**USP26 Ubiquitin carboxyl-terminal hydrolase 26, Homo sapiens [Q9BXU7]**

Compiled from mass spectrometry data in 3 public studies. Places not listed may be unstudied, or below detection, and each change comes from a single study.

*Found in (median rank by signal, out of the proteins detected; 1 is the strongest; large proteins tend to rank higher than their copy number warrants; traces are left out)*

pancreatic cancer cells	#2700 of 6300 (1 study)

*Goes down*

adrenocortical tumour vs normal adrenal tissue — adrenal gland tissue from children — 3.2-fold (n=32)
RSL3 vs vehicle (DMSO) — human HT-1080 fibrosarcoma cells — 1.5-fold (n=3)